== CWC25 (Pre-mRNA-splicing factor CWC25 homolog) in Homo sapiens ==

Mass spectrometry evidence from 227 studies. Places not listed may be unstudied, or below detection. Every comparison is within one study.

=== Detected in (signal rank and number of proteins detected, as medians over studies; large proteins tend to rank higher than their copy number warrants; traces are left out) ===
  BeWo b30 cells; no. 740 of 4000 (1 study)
  trophectoderm-like cells; no. 1100 of 8600 (1 study)
  ERα-CALUX cells; no. 1200 of 4700 (1 study)
  KM12 cells; no. 1800 of 6700 (1 study)
  PEO1 cells; no. 2100 of 6300 (1 study)
  urinary bladder; no. 1100 of 1600 (1 study)
  OV231 cells; no. 2400 of 7200 (1 study)
  RC-K8 cells; no. 2600 of 7800 (1 study)
  HLE-B3 cells; no. 2000 of 4600 (1 study)
  Flp-In T-REx 293 cells; no. 2800 of 8300 (1 study)
  neural progenitor cells; no. 2700 of 7500 (2 studies, 2500 to 2900)
  vertebra bone marrow; no. 2400 of 5400 (1 study)
  embryoid bodies; no. 2800 of 7200 (1 study)
  MAST109 cells; no. 3200 of 8700 (1 study)
  tumor pericytes; no. 2600 of 5600 (1 study)
  OCI-Ly1 cells; no. 3100 of 7900 (1 study)
  CD8+ CAR-T cells; no. 2800 of 6400 (1 study)
  Caco-2 cells; no. 2900 of 7100 (2 studies, 2000 to 3900)
  OE33 cells; no. 2600 of 5500 (1 study)
  articular chondrocytes; no. 3000 of 7200 (1 study)
  VL-17A cells; no. 2800 of 6100 (1 study)
  NALM-6 cells; no. 3300 of 8100 (1 study)
  CD4+ T cells; no. 3200 of 7700 (2 studies, 2200 to 4300)
  Mast97 cells; no. 3500 of 8700 (1 study)
  1321N1 cells; no. 4000 of 11000 (1 study)
  HCT116 cells; no. 3400 of 7800 (9 studies, middle half 2800 to 4700)
  KCNR cells; no. 3600 of 8700 (1 study)
  substantia nigra; no. 2800 of 5200 (1 study)
  RKO cells; no. 3300 of 7100 (4 studies, 2300 to 4900)
  pelvis bone marrow; no. 3000 of 5500 (1 study)
  OV81.2 cells; no. 3500 of 7200 (1 study)
  T-REx-293 cells; no. 3900 of 8900 (1 study)
  A375 cells; no. 3400 of 6800 (5 studies, 2600 to 3800)
  EBC-1 cells; no. 3500 of 7100 (1 study)
  HL-60 cells; no. 3100 of 5600 (2 studies, 2500 to 3800)
  Calu-3 cells (Homo sapiens with Severe acute respiratory syndrome coronavirus 2); no. 3600 of 7400 (3 studies, 3300 to 4500)
  SEM cells; no. 3800 of 8100 (1 study)
  T cells; no. 2700 of 4000 (1 study)
  Calu-3 cells; no. 3600 of 7400 (2 studies, 2900 to 4400)
  THP-1 cells; no. 3400 of 6400 (3 studies, 2800 to 3700)
  NCI-H1568 cells; no. 3600 of 7200 (1 study)
  JJN-3 cells; no. 3900 of 8400 (1 study)
  T-ALL cells; no. 3700 of 7500 (1 study)
  HMy2.C1R cells; no. 3800 of 7700 (1 study)
  A375R cells; no. 3300 of 5600 (1 study)
  MOLT-4 cells; no. 3100 of 5000 (1 study)
  Caco-2 cells (Homo sapiens with Severe acute respiratory syndrome coronavirus 2); no. 3800 of 7400 (1 study)
  SW1990 cells; no. 3700 of 7000 (1 study)
  Jurkat cells; no. 3900 of 7600 (6 studies, 2600 to 5000)
  BT-474 cells; no. 4000 of 8000 (2 studies, 3600 to 4400)
  MDA-MB-231 cells; no. 4000 of 7900 (4 studies, 2900 to 6300)
  KM12L4a cells; no. 3400 of 5600 (1 study)
  EA.hy926 cells; no. 4100 of 7900 (2 studies, 2400 to 5800)
  SH-SY5Y cells; no. 4400 of 9400 (3 studies, 3400 to 5100)
  SUM159PT cells; no. 3900 of 7200 (1 study)
  A549-ACE2 cells; no. 3700 of 6300 (1 study)
  SK-N-BE(2) cells; no. 3600 of 6000 (1 study)
  NCI-H929 cells; no. 4300 of 8500 (1 study)
  HEK293T cells; no. 4000 of 7500 (12 studies, middle half 3400 to 4900)
  22Rv1 cells; no. 4000 of 7000 (2 studies, 3600 to 4300)
  K562 cells; no. 4100 of 7500 (11 studies, middle half 3600 to 4800)
  A549 cells; no. 4200 of 7900 (11 studies, middle half 3600 to 5000)
  LS180 cells; no. 4900 of 11000 (1 study)
  OPM-2 cells; no. 4300 of 8100 (1 study)
  NCI-H2030 cells; no. 4300 of 7900 (1 study)
  mesenchymal stem cells; no. 3800 of 6300 (1 study)
  MM.1S cells; no. 3800 of 6200 (4 studies, 2600 to 5000)
  K029A cells; no. 3900 of 6600 (1 study)
  A549-ACE2 cells (Homo sapiens with Severe acute respiratory syndrome coronavirus 2); no. 3900 of 6300 (1 study)
  HAP1 cells; no. 4200 of 7600 (5 studies, 4000 to 6100)
  foreskin fibroblasts; no. 4100 of 7200 (1 study)
  HepG2 cells; no. 4400 of 8200 (6 studies, 1000 to 6700)
  LP-1 cells; no. 4400 of 8100 (1 study)
  HaCaT cells (Homo sapiens with Human alphaherpesvirus 1); no. 3700 of 5800 (1 study)
  U937 cells; no. 4100 of 6800 (2 studies, 4000 to 4200)
  colon cancer cells; no. 3900 of 6100 (1 study)
  induced pluripotent stem cells; no. 4400 of 7900 (4 studies, 3100 to 4600)
  lymphoma cell lines; no. 4700 of 9100 (1 study)
  PC-3 cells; no. 4700 of 9000 (1 study)
  U1 cells (Homo sapiens with Human immunodeficiency virus 1); no. 4000 of 6400 (1 study)
  Flp-In 293 cells; no. 4300 of 7700 (1 study)
  MIA PaCa-2 cells; no. 4100 of 6800 (5 studies, 3300 to 4500)
  TIG-3 cells; no. 4100 of 6700 (1 study)
  KYSE-270 cells; no. 4500 of 8300 (1 study)
  cancer cell lines; no. 4200 of 6900 (2 studies, 3800 to 4500)
  fibroblasts; no. 4400 of 7600 (1 study)
  A549 cells (Homo sapiens with Influenza A virus); no. 4700 of 8800 (2 studies, 3800 to 5700)
  293T cells (Homo sapiens with Severe acute respiratory syndrome coronavirus 2); no. 4400 of 7600 (1 study)
  293T cells; no. 4400 of 7600 (1 study)
  SW480 cells; no. 4500 of 7700 (4 studies, 4300 to 5900)
  NCI-H660 cells; no. 5000 of 9500 (1 study)
  NB4 cells; no. 4000 of 6000 (1 study)
  SIG-M5 cells; no. 3900 of 5800 (1 study)
  MCF10A cells; no. 4500 of 7800 (2 studies, 3400 to 5700)
  HEK293 cells; no. 4500 of 7500 (13 studies, middle half 4000 to 4700)
  LM2 cells; no. 4400 of 7400 (1 study)
  iPSC-derived neural cells; no. 4700 of 8300 (1 study)
  Huh7 cells; no. 4600 of 7900 (4 studies, 3600 to 5400)
  RCC4 cells; no. 4200 of 6300 (1 study)
  KM12SM cells; no. 4300 of 6700 (1 study)
  Huh7 cells (Homo sapiens with Severe acute respiratory syndrome coronavirus 2); no. 4600 of 7600 (1 study)
  embryonic stem cells; no. 5000 of 9000 (1 study)
  UT-7 cells; no. 4000 of 5900 (1 study)
  iPSC-derived cardiomyocytes; no. 5600 of 11000 (1 study)
  medulloblastoma; no. 4800 of 8200 (1 study)
  SK-MEL-28 cells; no. 5600 of 11000 (1 study)
  HaCaT cells; no. 4900 of 8400 (3 studies, 3900 to 5700)
  Merkel cell carcinoma xenograft tumor (Homo sapiens with Mus musculus); no. 5600 of 11000 (1 study)
  medulloblastoma tumor; no. 4900 of 8300 (1 study)
  HT-1080 cells; no. 5000 of 8500 (2 studies, 4100 to 6000)
  bone marrow mesenchymal stem cells; no. 4600 of 7100 (1 study)
  colon organoids; no. 4700 of 7500 (1 study)
  HT-29 cells; no. 5200 of 9100 (3 studies, 2300 to 6300)
  peripheral blood mononuclear cells; no. 4500 of 6600 (1 study)
  osteosarcoma cells; no. 4600 of 7100 (1 study)
  HFFF-TERT fibroblasts (Homo sapiens with Human betaherpesvirus 5); no. 4900 of 7800 (1 study)
  giant cell tumor of bone cells; no. 4700 of 7000 (1 study)
  MV4-11 cells; no. 5100 of 8400 (2 studies, 4900 to 5300)
  SW620 cells; no. 4700 of 7000 (2 studies, 4500 to 4900)
  prostate cancer cells; no. 5500 of 9600 (1 study)
  cultured cancer cells; no. 5200 of 8300 (1 study)
  MCF7 cells; no. 5100 of 7900 (4 studies, 3900 to 5600)
  AsPC-1 cells; no. 4700 of 6700 (1 study)
  OVCAR-3 cells; no. 5300 of 8700 (2 studies, 3800 to 6800)
  PSN1 cells; no. 5400 of 8900 (1 study)
  BLM cells; no. 5000 of 7700 (1 study)
  D283 Med cells; no. 5600 of 9600 (1 study)
  NCI-H1975 cells; no. 5100 of 7900 (1 study)
  mobilized peripheral blood CD34+ cells; no. 5300 of 8300 (1 study)
  IMR-90 cells; no. 5000 of 7500 (1 study)
  SK-MEL-147 cells; no. 5200 of 8000 (1 study)
  gastric cancer cell lines; no. 5100 of 7500 (1 study)
  SU.86.86 cells; no. 5300 of 7900 (1 study)
  fibroblasts (Homo sapiens with Murine respirovirus); no. 5100 of 7300 (1 study)
  H441 cells; no. 5200 of 7600 (1 study)
  glioma stem cells; no. 5600 of 8500 (2 studies, 4200 to 7000)
  leukemic stem/progenitor cells; no. 5300 of 7800 (1 study)
  U2OS cells; no. 5400 of 8000 (3 studies, 3800 to 7000)
  MDA-MB-468 cells; no. 6300 of 11000 (1 study)
  kidney tubular epithelial cells; no. 5800 of 9200 (1 study)
  LPS141 cells; no. 5600 of 8200 (1 study)
  lung; no. 5800 of 8800 (1 study)
  iPSC-derived macrophages; no. 5900 of 9100 (1 study)
  HEK293 Flp-In cells; no. 5800 of 8400 (1 study)
  DLD-1 cells; no. 6100 of 9300 (2 studies, 5900 to 6200)
  LNCaP cells; no. 6000 of 8800 (1 study)
  SNU-C5 cells (Homo sapiens with Escherichia coli); no. 6100 of 9100 (1 study)

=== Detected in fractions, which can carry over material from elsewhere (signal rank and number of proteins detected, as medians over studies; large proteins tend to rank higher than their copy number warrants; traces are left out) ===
  Huh7 cells, nucleus; no. 850 of 4200 (1 study)

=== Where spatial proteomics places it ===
  nucleus; U2OS cells, NCI-H1568 cells, NCI-H1975 cells, NCI-H2009 cells, NCI-H727 cells, Flp-In 293 cells, HEK293 cells
  nucleus, including speckles; HCC827 cells, MCF7 cells, U251 cells

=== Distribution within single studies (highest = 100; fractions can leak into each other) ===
  embryoid bodies 100, induced pluripotent stem cells 87, foreskin fibroblasts 57
  Jurkat cells 100, HEK293T cells 57, CAL-33 cells 44, SK-N-AS cells 41
  MIA PaCa-2 cells 100, SW1990 cells 86, AsPC-1 cells 44, Panc 10.05 cells 26, down to HPAC cells 12
  fractions of neural stem cells: nucleus 100, whole 43, cytosol 38

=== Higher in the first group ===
  human HCC827 lung adenocarcinoma cells | gefitinib-resistant HCC827/GR vs parental HCC827 | 4.4× (n=3)
  human HCT-116 colon cancer cells | CB039 (24 h) vs DMSO | 1.7× (n=4)
  human HCT-116 colon cancer cells | CB093 (24 h) vs DMSO | 1.9× (n=4)
  human HCT116 cells with auxin-inducible degron-tagged UPF1 | auxin-induced UPF1 depletion (24 h) vs DMSO | 1.5× (n=4)
  human HCT116 cells | indisulam (24 h) vs DMSO | 1.7× (n=6)
  human HEK293T cells | chronic heat stress 39 °C for 1 day vs 37 °C, wild type | 1.8× (n=3)
  human HFFF-TERT fibroblasts | MG132 (from 2 h after infection) vs no MG132, in vaccinia virus infection at 12 h | 1.8× (n=3)
  human HT-1080 fibrosarcoma cells | elesclomol with CuCl2 vs vehicle (DMSO) | 1.4× (n=3)
  human HT-29 colorectal adenocarcinoma cells | 25 µM mitragynine (24 h) vs DMSO vehicle | 1.7× (n=5)
  human HT-29 colorectal adenocarcinoma cells | 50 µM mitragynine (24 h) vs DMSO vehicle | 2.8× (n=5)
  human induced pluripotent stem cells 201B7 vs human dermal fibroblasts HDF1388 in culture | iPSC 201B7 vs parental dermal fibroblasts | 4.9× (n=3)
  human Ff-I01 iPSCs differentiated into hepatocyte-like cells in 2D culture | day 4 of differentiation vs day 0 iPSCs | 1.4× (n=2)
  human Ff-I01 iPSCs differentiated into hepatocyte-like cells in 2D culture | day 7 of differentiation vs day 0 iPSCs | 1.9× (n=3)
  human Ff-I01 iPSCs differentiated into hepatocyte-like cells in 2D culture | day 13 of differentiation vs day 0 iPSCs | 1.4× (n=3)
  human K029A melanoma cells | chronic BRAF-inhibitor resistant vs parental, both DMSO-treated | 1.4× (n=3)
  human K562 leukemia cells | CDS2 knockout vs control sgRNA | 1.5× (n=4)
  WHO grade I meningioma tumour tissue from patients | formalin-fixed paraffin-embedded vs fresh frozen preservation | 2.6× (n=8)
  human SKOV3-IP1 ovarian cancer cells | 500 nM decitabine vs untreated | quantified only in decitabine (n=3)
  human U251 glioblastoma cells under continuous temozolomide treatment | temozolomide for 21 days vs untreated | 2× (n=5)

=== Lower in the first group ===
  human A431 epidermoid carcinoma cells | gefitinib (48 h) vs untreated, both with control siRNA | 1.5× (n=3)
  patient-derived GNS166 glioma stem cells cultured as adherent neural stem cell cultures | 5 µM FRB44 vs untreated | 2× (n=4)
  patient-derived GNS166 glioma stem cells cultured as adherent neural stem cell cultures | 5 µM FRB56 vs untreated | 1.6× (n=4)
  CD34-positive hematopoietic stem cells from mobilized peripheral blood of healthy donors, expanded in vitro | 14 days on 3D PDMS scaffolds vs day 0 | 1.9× (n=4)
  NP-40-soluble fraction of human IMR90 lung fibroblasts | replicative senescent vs proliferative, both ATP-supplemented | 1.9× (n=4)
  proliferative early-passage human IMR90 lung fibroblasts | serum starvation (0.01% FBS, 1 day) vs complete medium | 1.6× (n=3)
  human iPSC-derived cells carrying doxycycline-inducible NGN2, cultured feeder-free | day 7 of neuronal induction vs undifferentiated iPSCs | 2.4× (n=3)
  human iPSC-derived cells carrying doxycycline-inducible NGN2, cultured feeder-free | day 14 of neuronal induction vs undifferentiated iPSCs | quantified only in iPSC (n=3)
  human induced pluripotent stem cells differentiated into keratinocytes in culture | day 17 of differentiation vs day 0 | 1.7× (n=5)
  human KOLF2.1J iPSCs differentiated into neurons in culture | day 10 of neuronal differentiation vs undifferentiated iPSCs | 1.5× (n=5)
  human KOLF2.1J iPSCs differentiated into neurons in culture | day 14 of neuronal differentiation vs undifferentiated iPSCs | 2.3× (n=5)
  human KOLF2.1J iPSCs differentiated into neurons in culture | day 21 of neuronal differentiation vs undifferentiated iPSCs | 1.9× (n=5)
  human KOLF2.1J iPSCs differentiated into neurons in culture | day 28 of neuronal differentiation vs undifferentiated iPSCs | 2.1× (n=5)
  human NGN3-inducible iPSC-derived neurons (NGN3m line) differentiated in culture | day 3 vs day 0 of doxycycline-induced NGN3 differentiation | quantified only in Day 0 (n=3)
  lysosomes isolated by Lyso-IP from human K562 CRISPRi cells (total lysosomal extract) | ATP6V1E1 knockdown vs non-targeting control | 1.4× (n=3)
  human K562 chronic myeloid leukemia cells and their imatinib-resistant derivative ImR | imatinib-resistant ImR vs parental K562, both drug-free | 1.5× (n=4)
  human LNCaP prostate cancer cells vs human RWPE-1 benign prostate epithelial cells | LNCaP prostate cancer cells vs benign RWPE-1 cells, both in MEM | quantified only in RWPE-1 MEM (n=3)
  human MDA-MB-231 breast cancer cells | palbociclib (7 days) vs DMSO, in serum-containing medium | 1.5× (n=2)
  human MDA-MB-231 breast cancer cells | palbociclib (7 days) vs DMSO, serum-free medium for the last 24 h | 1.4× (n=3)
  human MOLM-14 acute myeloid leukemia cells | 100 nM crenolanib vs DMSO control | 2× (n=3)
  human NCI-H660 cells | compound T (48 h) vs DMSO | 2.1× (n=3)
  human OE33 oesophageal adenocarcinoma cells | radioresistant OE33R vs parental radiosensitive OE33P | 1.7× (n=4)
  human OV231 ovarian cancer cells | wheldone (1 µM, 24 h) vs DMSO | 1.7× (n=3)
  human PaTu-8988T pancreatic cancer cells | 5 uM brequinar (24 h) vs DMSO | 1.4× (n=3)
  human PC3 prostate cancer cells vs human RWPE-1 benign prostate epithelial cells | PC3 prostate cancer cells vs benign RWPE-1 cells, both in MEM | 2.9× (n=3)
  human ReNcell neural stem cells differentiated into neurons | day 3 vs day 0 of neuronal induction, 2D culture | 1.9× (n=2)
  human ReNcell neural stem cells differentiated into neurons | day 8 vs day 0 of neuronal induction, 2D culture | 2.3× (n=2)
  human ReNcell neural stem cells differentiated into neurons | day 18 vs day 0 of neuronal induction, 2D culture | 2.7× (n=2)
  human ReNcell neural stem cells differentiated into neurons | day 8 vs day 0 of neuronal induction, 3D culture | 1.5× (n=2)
  human SH-SY5Y neuroblastoma cells | differentiation for 10 days vs undifferentiated, wild type | 1.6× (n=3)
  human SW1222 colorectal cancer cells | hypoxia vs normoxia, both at pH 7.4 | 2.5× (n=3)
  PMA-differentiated human THP-1 macrophages | MVA infection (12 h) vs mock-infected (12 h) | 1.9× (n=2)
  PMA-differentiated human THP-1 macrophages | MVA infection with cytosine arabinoside (12 h) vs mock-infected (12 h) | 1.6× (n=2)
  PMA-differentiated human THP-1 macrophages vs human THP-1 cells | PMA-differentiated M0 macrophages vs undifferentiated THP-1 monocytes | 1.8× (n=3)
  human U937 promonocytic cells | DON vs untreated | 1.4× (n=3)
  human U937 promonocytic cells | DON plus prostratin vs untreated | 1.5× (n=3)

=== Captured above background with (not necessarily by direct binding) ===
  anti-V5 pull-downs from human A549 cells expressing doxycycline-induced V5-tagged proteins | V5-LAP3 pull-down vs V5-EGFP pull-down, both after IFNα | quantified only in LAP3 IFN (n=3)
  BioID streptavidin pull-downs of BirA*-ARGLU1 from human Flp-In T-REx 293 cells vs streptavidin pull-downs of BirA* control from human Flp-In T-REx 293 cells | BirA*-ARGLU1 pull-down vs BirA* alone, both vehicle-treated | quantified only in ARGLU1 vehicle (n=2)
  anti-FLAG pull-downs from human HCT116 colon cancer cells | FLAG-MAPK1 pull-down vs empty vector pull-down | 16× (n=6)
  streptavidin pull-downs of biotinylated proteins from human HEK293 Flp-In T-REx cells expressing FLAG-TurboID constructs | full-length RNPS1-TurboID vs NLS-TurboID control | quantified only in RNPS1 full-length (n=4)
  streptavidin pull-downs of biotinylated proteins from human HEK293 Flp-In T-REx cells expressing FLAG-TurboID constructs | RNPS1 C-terminal deletion-TurboID vs NLS-TurboID control | quantified only in RNPS1 DelC (n=4)
  streptavidin pull-downs of biotinylated proteins from human HEK293 Flp-In T-REx cells expressing Myc-UltraID constructs | full-length RNPS1-UltraID vs NLS-UltraID control | quantified only in RNPS1 full-length (n=4)
  neutravidin pull-downs of biotinylated proteins from human NB4 cells expressing BirA ligase | C/EBPα p42-BirA vs BirA alone | 3.2× (n=8)

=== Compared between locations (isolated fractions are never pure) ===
  Homo sapiens CD4+ T cells | nucleus vs cytosol, resting cells | 4.3× higher (n=3)
  Homo sapiens | fibroblasts vs iPSCs | 1.5× lower (n=3)
  Homo sapiens | immortalized HCMEC/D3 cells vs primary HBMVEC | 1.9× higher (n=3)
  Homo sapiens HEK293F cells | nuclear fraction vs cytoplasmic fraction | quantified only in nucleus input (n=4)
  human HEK293T cells expressing cleavable epitope-tagged REEP5 | microsomes vs cell lysate | 2× higher (n=3)
  Homo sapiens | HT-29 cells vs iPSCs | 1.5× higher (n=3)
  human neural stem cells | nucleus vs whole cell input | 2.2× higher (n=4)
  human neural stem cells | nucleus vs cytosol | 2.6× higher (n=4)
  Homo sapiens | RKO cells vs iPSCs | 1.6× higher (n=3)

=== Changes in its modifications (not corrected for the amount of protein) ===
  S170 phosphorylation (Q9NXE8): human BT-474 cells | 10% serum (10 min) vs untreated | 1.5× lower (n=4)
  S170 phosphorylation (Q9NXE8): human cardiac myocytes (HCM) in culture | 10% serum (10 min) vs untreated | 2.4× lower (n=4)
  S170 phosphorylation (Q9NXE8): human HaCaT cells | 10% serum (10 min) vs untreated | 2× higher (n=4)
  S170 phosphorylation (Q9NXE8): human pancreatic ductal adenocarcinoma cells | copanlisib (24 h) vs vehicle control (24 h) | 2× lower (n=3)
  S170 phosphorylation (Q9NXE8): human pancreatic ductal adenocarcinoma cells | copanlisib plus subasumstat (24 h) vs vehicle control (24 h) | 2.1× lower (n=3)
  S218 phosphorylation (Q9NXE8): human 5637 bladder cancer cells | hypoxia and glucose deprivation vs normoxia and glucose-replete | 2.2× lower (n=3)
  S218 phosphorylation (Q9NXE8): human OVCAR5 ovarian cancer cells | cisplatin for 24 h vs untreated, V5 control cells | 2.6× lower (n=4)
  S218 phosphorylation (Q9NXE8): human OVCAR5 ovarian cancer cells | cisplatin for 24 h vs untreated, V5-CT45 cells | 3.4× lower (n=4)
  S218 phosphorylation (Q9NXE8): human RPE1 epithelial cells | DYRK1B-SFB overexpression (doxycycline, 36 h) vs DYRK1B control line | 1.6× lower (n=2)
  S293 and/or S295 phosphorylation (Q9NXE8): human Jurkat T cells | activation for 18 h vs unstimulated | 1.6× lower (n=3)
  S316 phosphorylation (Q9NXE8): human Jurkat T cells | activation for 6 h vs unstimulated | 2.5× higher (n=3)
  S318 phosphorylation (Q9NXE8): human Jurkat T cells | activation for 6 h vs unstimulated | 2.5× higher (n=3)
  S337 phosphorylation (Q9NXE8): human A549 cells | HBSS starvation (1 h) vs fed DMEM | 2.1× higher (n=6)
  S337 phosphorylation (Q9NXE8): human BL-2 Burkitt lymphoma cells | 30 min anti-IgM stimulation vs unstimulated, both with DMSO solvent | 2.3× higher (n=2)
  S337 phosphorylation (Q9NXE8): human U2OS osteosarcoma cells | ionizing irradiation vs untreated, urea lysis | 1.8× higher (n=3)
  S337 phosphorylation (Q9NXE8): human U2OS osteosarcoma cells | ionizing irradiation vs untreated, RNA-Bee lysis | 2.8× higher (n=3)
  S410 phosphorylation (Q9NXE8): human BT-474 cells | 10% serum (10 min) vs untreated | 40× higher (n=4)